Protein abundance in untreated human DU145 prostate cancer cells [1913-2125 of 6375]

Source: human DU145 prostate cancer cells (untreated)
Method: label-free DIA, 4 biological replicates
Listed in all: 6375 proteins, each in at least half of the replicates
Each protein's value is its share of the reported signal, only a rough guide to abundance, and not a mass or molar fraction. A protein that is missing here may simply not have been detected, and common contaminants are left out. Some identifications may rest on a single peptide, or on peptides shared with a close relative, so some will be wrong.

| gene | accession | description | abundance (ppm) |
| --- | --- | --- | --- |
| TMEM230 | Q96A57 | Transmembrane protein 230 | 63 |
| EXOSC8 | Q96B26 | Exosome complex component RRP43 | 63 |
| LYN | P07948 | Tyrosine-protein kinase Lyn | 63 |
| COX6B1 | P14854 | Cytochrome c oxidase subunit 6B1 | 63 |
| NELFCD | Q8IXH7 | Negative elongation factor C/D | 63 |
| ALDH3A2 | P51648 | Aldehyde dehydrogenase family 3 member A2 | 63 |
| NFS1 | Q9Y697 | Cysteine desulfurase | 63 |
| RAB31 | Q13636 | Ras-related protein Rab-31 | 63 |
| UBE2R2 | Q712K3 | Ubiquitin-conjugating enzyme E2 R2 | 63 |
| SPCS3 | P61009 | Signal peptidase complex subunit 3 | 63 |
| LSM2 | Q9Y333 | U6 snRNA-associated Sm-like protein LSm2 | 63 |
| GSDMD | P57764 | Gasdermin-D | 62 |
| NDUFB10 | O96000 | NADH dehydrogenase [ubiquinone] 1 beta subcomplex subunit 10 | 62 |
| GINS3 | Q9BRX5 | DNA replication complex GINS protein PSF3 | 62 |
| ACSL4 | O60488 | Long-chain-fatty-acid--CoA ligase 4 | 62 |
| SUPV3L1 | Q8IYB8 | ATP-dependent RNA helicase SUPV3L1, mitochondrial | 62 |
| NCOA5 | Q9HCD5 | Nuclear receptor coactivator 5 | 62 |
| MRPL43 | Q8N983 | Large ribosomal subunit protein mL43 | 62 |
| IDI1 | Q13907 | Isopentenyl-diphosphate Delta-isomerase 1 | 62 |
| CLCC1 | Q96S66 | Chloride channel CLIC-like protein 1 | 62 |
| ERAP1 | Q9NZ08 | Endoplasmic reticulum aminopeptidase 1 | 62 |
| BCL2L1 | Q07817 | Bcl-2-like protein 1 | 62 |
| SLC25A11 | Q02978 | Mitochondrial 2-oxoglutarate/malate carrier protein | 62 |
| WDR36 | Q8NI36 | WD repeat-containing protein 36 | 62 |
| PHAX | Q9H814 | Phosphorylated adapter RNA export protein | 62 |
| MRPL47 | Q9HD33 | Large ribosomal subunit protein uL29m | 62 |
| NOB1 | Q9ULX3 | RNA-binding protein NOB1 | 62 |
| CRTAP | O75718 | Cartilage-associated protein | 62 |
| KDM1A | O60341 | Lysine-specific histone demethylase 1A | 62 |
| DCK | P27707 | Deoxycytidine kinase | 62 |
| STRBP | Q96SI9 | Spermatid perinuclear RNA-binding protein | 62 |
| DERL1 | Q9BUN8 | Derlin-1 | 62 |
| EXOSC1 | Q9Y3B2 | Exosome complex component CSL4 | 62 |
| RAMAC | Q9BTL3 | RNA guanine-N7 methyltransferase activating subunit | 62 |
| SLBP | Q14493 | Histone RNA hairpin-binding protein | 62 |
| ME2 | P23368 | NAD-dependent malic enzyme, mitochondrial | 61 |
| BROX | Q5VW32 | BRO1 domain-containing protein BROX | 61 |
| STX18 | Q9P2W9 | Syntaxin-18 | 61 |
| TMED2 | Q15363 | Transmembrane emp24 domain-containing protein 2 | 61 |
| CDC5L | Q99459 | Cell division cycle 5-like protein | 61 |
| DST | Q03001 | Dystonin | 61 |
| EXOC7 | Q9UPT5 | Exocyst complex component 7 | 61 |
| SFXN3 | Q9BWM7 | Sideroflexin-3 | 61 |
| NDUFB11 | Q9NX14 | NADH dehydrogenase [ubiquinone] 1 beta subcomplex subunit 11, mitochondrial | 61 |
| CCDC25 | Q86WR0 | Coiled-coil domain-containing protein 25 | 61 |
| RAB27A | P51159 | Ras-related protein Rab-27A | 61 |
| DDX24 | Q9GZR7 | ATP-dependent RNA helicase DDX24 | 61 |
| KRR1 | Q13601 | KRR1 small subunit processome component homolog | 61 |
| IRF2BP2 | Q7Z5L9 | Interferon regulatory factor 2-binding protein 2 | 61 |
| HTATSF1 | O43719 | 17S U2 SnRNP complex component HTATSF1 | 61 |
| ABCF1 | Q8NE71 | ATP-binding cassette sub-family F member 1 | 61 |
| POLR2H | P52434 | DNA-directed RNA polymerases I, II, and III subunit RPABC3 | 61 |
| GRWD1 | Q9BQ67 | Glutamate-rich WD repeat-containing protein 1 | 61 |
| NOP53 | Q9NZM5 | Ribosome biogenesis protein NOP53 | 61 |
| ASCC3 | Q8N3C0 | Activating signal cointegrator 1 complex subunit 3 | 61 |
| PLOD1 | Q02809 | Procollagen-lysine,2-oxoglutarate 5-dioxygenase 1 | 61 |
| LDAH | Q9H6V9 | Lipid droplet-associated hydrolase | 61 |
| CSTF3 | Q12996 | Cleavage stimulation factor subunit 3 | 61 |
| EIF2B2 | P49770 | Translation initiation factor eIF2B subunit beta | 61 |
| ADAM10 | O14672 | Disintegrin and metalloproteinase domain-containing protein 10 | 61 |
| DHX16 | O60231 | Pre-mRNA-splicing factor ATP-dependent RNA helicase DHX16 | 61 |
| PYCR3 | Q53H96 | Pyrroline-5-carboxylate reductase 3 | 61 |
| RNMT | O43148 | mRNA cap guanine-N(7) methyltransferase | 61 |
| HADH | Q16836 | Hydroxyacyl-coenzyme A dehydrogenase, mitochondrial | 61 |
| DDX19A | Q9NUU7 | ATP-dependent RNA helicase DDX19A | 61 |
| MGST2 | Q99735 | Microsomal glutathione S-transferase 2 | 61 |
| DUSP12 | Q9UNI6 | Dual specificity protein phosphatase 12 | 61 |
| DCPS | Q96C86 | m7GpppX diphosphatase | 61 |
| GMNN | O75496 | Geminin | 60 |
| RBPMS | Q93062 | RNA-binding protein with multiple splicing | 60 |
| ASL | P04424 | Argininosuccinate lyase | 60 |
| ZC3H14 | Q6PJT7 | Zinc finger CCCH domain-containing protein 14 | 60 |
| SDSL | Q96GA7 | Serine dehydratase-like | 60 |
| RAB3GAP2 | Q9H2M9 | Rab3 GTPase-activating protein non-catalytic subunit | 60 |
| DPP9 | Q86TI2 | Dipeptidyl peptidase 9 | 60 |
| ERGIC3 | Q9Y282 | Endoplasmic reticulum-Golgi intermediate compartment protein 3 | 60 |
| MMP14 | P50281 | Matrix metalloproteinase-14 | 60 |
| CAMK2D | Q13557 | Calcium/calmodulin-dependent protein kinase type II subunit delta | 60 |
| AIMP2 | Q13155 | Aminoacyl tRNA synthase complex-interacting multifunctional protein 2 | 60 |
| RAB23 | Q9ULC3 | Ras-related protein Rab-23 | 60 |
| URI1 | O94763 | Unconventional prefoldin RPB5 interactor 1 | 60 |
| CIAO2B | Q9Y3D0 | Cytosolic iron-sulfur assembly component 2B | 60 |
| NUP107 | P57740 | Nuclear pore complex protein Nup107 | 60 |
| GNA14 | O95837 | Guanine nucleotide-binding protein subunit alpha-14 | 60 |
| DRG1 | Q9Y295 | Developmentally-regulated GTP-binding protein 1 | 60 |
| TSNAX | Q99598 | Translin-associated protein X | 60 |
| GPKOW | Q92917 | G-patch domain and KOW motifs-containing protein | 60 |
| SLC4A2 | P04920 | Anion exchange protein 2 | 60 |
| SRRM1 | Q8IYB3 | Serine/arginine repetitive matrix protein 1 | 60 |
| CKAP5 | Q14008 | Cytoskeleton-associated protein 5 | 60 |
| NUCB1 | Q02818 | Nucleobindin-1 | 60 |
| WASF2 | Q9Y6W5 | Actin-binding protein WASF2 | 60 |
| ACTBL2 | Q562R1 | Beta-actin-like protein 2 | 60 |
| TFAM | Q00059 | Transcription factor A, mitochondrial | 59 |
| GCA | P28676 | Grancalcin | 59 |
| SRA1 | Q9HD15 | Steroid receptor RNA activator 1 | 59 |
| MTCL1 | Q9Y4B5 | Microtubule cross-linking factor 1 | 59 |
| H3-7 | Q5TEC6 | Histone H3-7 | 59 |
| RPRD2 | Q5VT52 | Regulation of nuclear pre-mRNA domain-containing protein 2 | 59 |
| NUMBL | Q9Y6R0 | Numb-like protein | 59 |
| FNTA | P49354 | Protein farnesyltransferase/geranylgeranyltransferase type-1 subunit alpha | 59 |
| CFDP1 | Q9UEE9 | Craniofacial development protein 1 | 59 |
| APP | P05067 | Amyloid-beta precursor protein | 59 |
| NUP188 | Q5SRE5 | Nucleoporin NUP188 | 59 |
| SNX1 | Q13596 | Sorting nexin-1 | 59 |
| SRPK1 | Q96SB4 | SRSF protein kinase 1 | 59 |
| RNASEH2A | O75792 | Ribonuclease H2 subunit A | 59 |
| KANK2 | Q63ZY3 | KN motif and ankyrin repeat domain-containing protein 2 | 59 |
| LACTB2 | Q53H82 | Endoribonuclease LACTB2 | 59 |
| MRPS26 | Q9BYN8 | Small ribosomal subunit protein mS26 | 59 |
| PSMB8 | P28062 | Proteasome subunit beta type-8 | 59 |
| AGL | P35573 | Glycogen debranching enzyme | 59 |
| AGPAT1 | Q99943 | 1-acyl-sn-glycerol-3-phosphate acyltransferase alpha | 59 |
| PALS2 | Q9NZW5 | Protein PALS2 | 59 |
| TBL1XR1 | Q9BZK7 | F-box-like/WD repeat-containing protein TBL1XR1 | 59 |
| TMED8 | Q6PL24 | Protein TMED8 | 59 |
| ELP2 | Q6IA86 | Elongator complex protein 2 | 59 |
| KIFBP | Q96EK5 | KIF-binding protein | 59 |
| PMF1 | Q6P1K2 | Polyamine-modulated factor 1 | 59 |
| KNTC1 | P50748 | Kinetochore-associated protein 1 | 59 |
| TACO1 | Q9BSH4 | Translational activator of cytochrome c oxidase 1 | 59 |
| NOSIP | Q9Y314 | Nitric oxide synthase-interacting protein | 58 |
| SRPRB | Q9Y5M8 | Signal recognition particle receptor subunit beta | 58 |
| NDUFS8 | O00217 | NADH dehydrogenase [ubiquinone] iron-sulfur protein 8, mitochondrial | 58 |
| COX20 | Q5RI15 | Cytochrome c oxidase assembly protein COX20, mitochondrial | 58 |
| SEC24A | O95486 | Protein transport protein Sec24A | 58 |
| BYSL | Q13895 | Bystin | 58 |
| IGF2R | P11717 | Cation-independent mannose-6-phosphate receptor | 58 |
| HMBS | P08397 | Porphobilinogen deaminase | 58 |
| MMTAG2 | Q9BU76 | Multiple myeloma tumor-associated protein 2 | 58 |
| AUP1 | Q9Y679 | Lipid droplet-regulating VLDL assembly factor AUP1 | 58 |
| TM9SF3 | Q9HD45 | Transmembrane 9 superfamily member 3 | 58 |
| TNPO3 | Q9Y5L0 | Transportin-3 | 58 |
| RAB21 | Q9UL25 | Ras-related protein Rab-21 | 58 |
| TKFC | Q3LXA3 | Triokinase/FMN cyclase | 58 |
| SPTLC1 | O15269 | Serine palmitoyltransferase 1 | 58 |
| MAGT1 | Q9H0U3 | Dolichyl-diphosphooligosaccharide--protein glycosyltransferase subunit MAGT1 | 58 |
| NUP214 | P35658 | Nuclear pore complex protein Nup214 | 58 |
| ISOC1 | Q96CN7 | Isochorismatase domain-containing protein 1 | 58 |
| BTAF1 | O14981 | TATA-binding protein-associated factor 172 | 58 |
| MRPS2 | Q9Y399 | Small ribosomal subunit protein uS2m | 58 |
| PSEN2 | P49810 | Presenilin-2 | 58 |
| SMCHD1 | A6NHR9 | Structural maintenance of chromosomes flexible hinge domain-containing protein 1 | 58 |
| ADSL | P30566 | Adenylosuccinate lyase | 58 |
| M6PR | P20645 | Cation-dependent mannose-6-phosphate receptor | 58 |
| RABGGTB | P53611 | Geranylgeranyl transferase type-2 subunit beta | 58 |
| NECAP2 | Q9NVZ3 | Adaptin ear-binding coat-associated protein 2 | 58 |
| GABARAPL2 | P60520 | Gamma-aminobutyric acid receptor-associated protein-like 2 | 58 |
| DNAJA3 | Q96EY1 | DnaJ homolog subfamily A member 3, mitochondrial | 58 |
| FNBP1 | Q96RU3 | Formin-binding protein 1 | 58 |
| GTF2A2 | P52657 | Transcription initiation factor IIA subunit 2 | 58 |
| CPSF7 | Q8N684 | Cleavage and polyadenylation specificity factor subunit 7 | 58 |
| TMCO1 | Q9UM00 | Calcium load-activated calcium channel | 58 |
| NIPSNAP1 | Q9BPW8 | Protein NipSnap homolog 1 | 58 |
| LAMP2 | P13473 | Lysosome-associated membrane glycoprotein 2 | 58 |
| BCHE | P06276 | Cholinesterase | 58 |
| TFB2M | Q9H5Q4 | Dimethyladenosine transferase 2, mitochondrial | 58 |
| PELP1 | Q8IZL8 | Proline-, glutamic acid- and leucine-rich protein 1 | 58 |
| SKIC2 | Q15477 | Superkiller complex protein 2 | 58 |
| SNAP29 | O95721 | Synaptosomal-associated protein 29 | 58 |
| NIFK | Q9BYG3 | MKI67 FHA domain-interacting nucleolar phosphoprotein | 58 |
| ARL6IP1 | Q15041 | ADP-ribosylation factor-like protein 6-interacting protein 1 | 57 |
| SEPHS1 | P49903 | Selenide, water dikinase 1 | 57 |
| CLINT1 | Q14677 | Clathrin interactor 1 | 57 |
| CCN1 | O00622 | CCN family member 1 | 57 |
| BAIAP2 | Q9UQB8 | BAR/IMD domain-containing adapter protein 2 | 57 |
| CD47 | Q08722 | Leukocyte surface antigen CD47 | 57 |
| MAN2A1 | Q16706 | Alpha-mannosidase 2 | 57 |
| GTF2F1 | P35269 | General transcription factor IIF subunit 1 | 57 |
| GDI1 | P31150 | Rab GDP dissociation inhibitor alpha | 57 |
| KTN1 | Q86UP2 | Kinectin | 57 |
| CEP170B | Q9Y4F5 | Centrosomal protein of 170 kDa protein B | 57 |
| PRTFDC1 | Q9NRG1 | Phosphoribosyltransferase domain-containing protein 1 | 57 |
| SLC25A22 | Q9H936 | Mitochondrial glutamate carrier 1 | 57 |
| PIGS | Q96S52 | GPI-anchor transamidase component PIGS | 57 |
| CMTM3 | Q96MX0 | CKLF-like MARVEL transmembrane domain-containing protein 3 | 57 |
| GAA | P10253 | Lysosomal alpha-glucosidase | 57 |
| CYB5R1 | Q9UHQ9 | NADH-cytochrome b5 reductase 1 | 57 |
| LYPLAL1 | Q5VWZ2 | Lysophospholipase-like protein 1 | 57 |
| CPM | P14384 | Carboxypeptidase M | 57 |
| HMGN1 | P05114 | Non-histone chromosomal protein HMG-14 | 57 |
| SUCLG1 | P53597 | Succinate--CoA ligase [ADP/GDP-forming] subunit alpha, mitochondrial | 57 |
| CUSTOS | Q96C57 | Protein CUSTOS | 57 |
| RAB35 | Q15286 | Ras-related protein Rab-35 | 57 |
| PDS5A | Q29RF7 | Sister chromatid cohesion protein PDS5 homolog A | 57 |
| TAX1BP1 | Q86VP1 | Tax1-binding protein 1 | 57 |
| HNRNPH2 | P55795 | Heterogeneous nuclear ribonucleoprotein H2 | 57 |
| LAMTOR1 | Q6IAA8 | Ragulator complex protein LAMTOR1 | 57 |
| EIF2AK2 | P19525 | Interferon-induced, double-stranded RNA-activated protein kinase | 56 |
| DBR1 | Q9UK59 | Lariat debranching enzyme | 56 |
| GPHN | Q9NQX3 | Gephyrin | 56 |
| CTNNBL1 | Q8WYA6 | Beta-catenin-like protein 1 | 56 |
| ACTA2/ACTG2 | P62736 | Actin, aortic smooth muscle | 56 |
| RCL1 | Q9Y2P8 | RNA 3'-terminal phosphate cyclase-like protein | 56 |
| WRNIP1 | Q96S55 | ATPase WRNIP1 | 56 |
| CHD1L | Q86WJ1 | Chromodomain-helicase-DNA-binding protein 1-like | 56 |
| ARMCX3 | Q9UH62 | Armadillo repeat-containing X-linked protein 3 | 56 |
| RAB3B | P20337 | Ras-related protein Rab-3B | 56 |
| PAF1 | Q8N7H5 | RNA polymerase II-associated factor 1 homolog | 56 |
| MRPS18A | Q9NVS2 | Large ribosomal subunit protein mL66 | 56 |
| SLC4A1AP | Q9BWU0 | Kanadaptin | 56 |
| SIGMAR1 | Q99720 | Sigma non-opioid intracellular receptor 1 | 56 |
| ZFAND1 | Q8TCF1 | AN1-type zinc finger protein 1 | 56 |
| PAAF1 | Q9BRP4 | Proteasomal ATPase-associated factor 1 | 56 |
| IMP4 | Q96G21 | U3 small nucleolar ribonucleoprotein protein IMP4 | 56 |
| UTP15 | Q8TED0 | U3 small nucleolar RNA-associated protein 15 homolog | 56 |
| AXL | P30530 | Tyrosine-protein kinase receptor UFO | 56 |
| UBE3A | Q05086 | Ubiquitin-protein ligase E3A | 56 |
| SIN3A | Q96ST3 | Paired amphipathic helix protein Sin3a | 56 |
| HSP90AA4P | Q58FG1 | Putative heat shock protein HSP 90-alpha A4 | 55 |
| GMDS | O60547 | GDP-mannose 4,6 dehydratase | 55 |
| SLC4A4 | Q9Y6R1 | Electrogenic sodium bicarbonate cotransporter 1 | 55 |
| EMC1 | Q8N766 | ER membrane protein complex subunit 1 | 55 |